## Kcnq4 – Potassium voltage-gated channel subfamily KQT member 4 in Mus musculus

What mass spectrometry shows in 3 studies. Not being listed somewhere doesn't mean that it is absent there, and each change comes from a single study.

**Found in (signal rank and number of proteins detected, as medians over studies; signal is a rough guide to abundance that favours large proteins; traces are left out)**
* striatum — rank 4000 of 7800 (1 study)
* muscle stem cells — rank 4100 of 6900 (1 study)

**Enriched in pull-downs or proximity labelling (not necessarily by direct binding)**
* streptavidin pull-downs of APEX2-biotinylated proteins from the substantia nigra pars compacta of adult mice with Anxa1-Cre-targeted dopamine neurons; Anxa1-Cre APEX2 pull-down vs Cre-negative control, Lrrk2 G2019S vehicle: quantified only in G2019S vehicle (n=3)